# Staphylococcus aureus SAOUHSC_00452 (Protein from nitrogen regulatory protein P-II (GLNB) family)

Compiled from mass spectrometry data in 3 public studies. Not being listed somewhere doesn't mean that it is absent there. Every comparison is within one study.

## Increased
Staphylococcus aureus NCTC 8325 cultures in stationary growth phase | 3.13 µM I16 vs DMSO, stationary phase | 1.6-fold (n=3)

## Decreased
ciprofloxacin-sensitive Staphylococcus aureus (strain NCTC 8325 background) | A549 cell infection environment vs TSB medium | 2.1-fold (n=3)
Staphylococcus aureus USA300 JE2 strains grown in Mueller-Hinton broth | monensin-resistant mutant 1 vs susceptible parent strain | 1.4-fold (n=2)
Staphylococcus aureus USA300 JE2 strains grown in Mueller-Hinton broth | monensin-resistant mutant 2 vs susceptible parent strain | 1.5-fold (n=2)
Staphylococcus aureus USA300 JE2 strains grown in Mueller-Hinton broth | monensin-resistant mutant 3 vs susceptible parent strain | 1.9-fold (n=2)
Staphylococcus aureus USA300 JE2 strains grown in Mueller-Hinton broth | monensin-resistant mutant 4 vs susceptible parent strain | 1.7-fold (n=2)